**Rattus norvegicus Rab3gap2 (Rab3 GTPase-activating protein non-catalytic subunit)**

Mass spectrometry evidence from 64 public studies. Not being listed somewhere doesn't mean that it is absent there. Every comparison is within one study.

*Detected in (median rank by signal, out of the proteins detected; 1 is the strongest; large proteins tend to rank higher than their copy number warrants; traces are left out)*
lateral septum: rank 600 of 3800 (1 study)
medial prefrontal cortex: rank 680 of 4500 (1 study)
spermatids: rank 690 of 4200 (1 study)
spermatocytes: rank 710 of 4300 (1 study)
nucleus accumbens: rank 870 of 5900 (2 studies, 620 to 1100)
neurointermediate lobe of pituitary: rank 1100 of 7400 (2 studies)
Sertoli cells: rank 900 of 4400 (1 study)
INS-1 832/13 cells: rank 860 of 3200 (1 study)
PC12 cells: rank 940 of 3600 (3 studies, 680 to 2400)
hippocampus: rank 1100 of 4600 (8 studies, middle half 760 to 1600)
medial amygdala: rank 1100 of 4500 (1 study)
bone marrow mesenchymal stromal cells: rank 1400 of 7300 (1 study)
left atrium: rank 1500 of 5600 (1 study)
frontal cortex: rank 1500 of 5800 (2 studies, 650 to 2400)
prostate: rank 1300 of 3900 (1 study)
cardiac fibroblasts: rank 1200 of 2800 (1 study)
brain: rank 1300 of 3300 (7 studies, 870 to 2000)
spinal cord: rank 1700 of 5500 (4 studies, 760 to 3200)
submandibular gland: rank 1600 of 4700 (1 study)
right atrium: rank 1800 of 5700 (1 study)
neocortex: rank 1300 of 3300 (1 study)
NR8383 macrophages: rank 870 of 1300 (1 study)
C6 cells: rank 930 of 1300 (1 study)
cardiomyocytes: rank 1700 of 4200 (2 studies, 1600 to 1700)
cultured neuronal cells: rank 2100 of 6300 (1 study)
cerebellar white matter: rank 1800 of 4900 (1 study)
INS-1 cells: rank 1900 of 5000 (1 study)
left ventricle: rank 2000 of 5400 (1 study)
right ventricle: rank 2100 of 5300 (1 study)
astrocytes: rank 1800 of 3700 (1 study)
testis: rank 1600 of 2900 (3 studies, 1600 to 2700)
cerebellum molecular layer: rank 2200 of 5100 (1 study)
INS-1E cells: rank 3100 of 10000 (1 study)
cortical neurons: rank 2200 of 4700 (1 study)
thymus: rank 2100 of 3800 (1 study)
R28 cells: rank 2200 of 4200 (1 study)
NR8383 cells: rank 2600 of 6000 (1 study)
heart: rank 2600 of 5500 (4 studies, 1800 to 3600)
trigeminal ganglion: rank 2500 of 4800 (1 study)
heart left ventricle: rank 2200 of 3400 (3 studies, 1900 to 2700)
primitive heart tube: rank 3200 of 7100 (1 study)
glomerulus: rank 3000 of 6200 (1 study)
kidney: rank 3400 of 7600 (2 studies, 2900 to 4000)
heart primordium: rank 3700 of 7200 (1 study)
kidney tubules: rank 3800 of 5900 (1 study)

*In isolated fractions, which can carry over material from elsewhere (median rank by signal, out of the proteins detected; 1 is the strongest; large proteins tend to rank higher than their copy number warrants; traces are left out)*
frontal cortex, synaptosomes: rank 730 of 6700 (1 study)
cultured neurons, membranes: rank 570 of 2300 (1 study)
hippocampus, synaptoneurosomes: rank 1000 of 3800 (1 study)
L6 myoblasts, membranes: rank 1400 of 6200 (1 study)
INS-1E cells, membranes: rank 2200 of 9300 (1 study)

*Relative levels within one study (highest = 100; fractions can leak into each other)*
fractions of INS-1E cells: membranes 100, cytoplasm 77, whole 67, nucleus 17

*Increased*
angiotumoroid (tumor cells plus microvascular fragments) vs microvascular fragment spheroid [angiotumoroids of primary rat breast tumor cells co-cultured with adipose-derived microvascular fragments in low-attachment culture vs spheroids of rat adipose-derived microvascular fragments grown in low-attachment culture]: 1.5x (n=4)
pregnancy (day 18 of gestation) vs non-pregnant [liver of adult female Wistar rats]: 1.5x (n=7)
Tbx18 transduction vs GFP transduction [neonatal rat ventricular myocytes in culture]: 1.3x (n=5)
ATG5 knockout vs wild type [rat PC12 cells (total cell lysate)]: 1.8x (n=3)

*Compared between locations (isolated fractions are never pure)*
cardiac fibroblasts vs cardiomyocytes [Rattus norvegicus]: 1.7x higher (n=3)
nucleus vs total lysate [Rattus norvegicus INS-1E cells]: 4x lower (n=3)
tubules vs glomeruli, after ex vivo perifusion [Rattus norvegicus]: 2.2x lower (n=3)
left atrium vs left ventricle [heart tissue of rats]: 1.6x higher (n=3)
liver vs brain [Rattus norvegicus]: 4.2x lower (n=8, technical repeats)
testis vs kidney [Rattus norvegicus]: 2.1x higher (n=4)